== RHTO_05035 60S ribosomal protein l43, Rhodotorula toruloides ==

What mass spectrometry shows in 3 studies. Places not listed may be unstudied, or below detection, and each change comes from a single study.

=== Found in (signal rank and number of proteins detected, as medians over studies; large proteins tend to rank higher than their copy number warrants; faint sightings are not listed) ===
* cultured cells — rank 88 of 2800 (3 studies, 32 to 820)

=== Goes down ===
* Rhodotorula toruloides CBS 14 cells grown in batch bioreactor cultures under nitrogen limitation; xylose vs glucose as sole carbon source: 1.6-fold (n=3)
* Rhodotorula toruloides cells grown on xylose in batch bioreactors; adapted strain with 20 mmol/L H2O2 (171 h) vs parental strain without H2O2 (168 h), both in late stationary phase: 1.8-fold (n=3)